## Beta-fructofuranosidase, insoluble isoenzyme 2 (CIN2), Oryza sativa [Q0JDC5]

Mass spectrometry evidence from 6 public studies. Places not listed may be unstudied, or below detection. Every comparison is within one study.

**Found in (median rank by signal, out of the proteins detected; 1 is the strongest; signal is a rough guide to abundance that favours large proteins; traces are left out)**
- anther | #460 of 1700 (1 study)
- leaf | #2300 of 6800 (4 studies, 1600 to 3100)
- shoot | #2400 of 4300 (1 study)
- shoot (Oryza sativa with Rhizoctonia solani) | #2800 of 4300 (1 study)

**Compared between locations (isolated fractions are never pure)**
- Oryza sativa | seed vs leaf | 1.9-fold lower (n=3)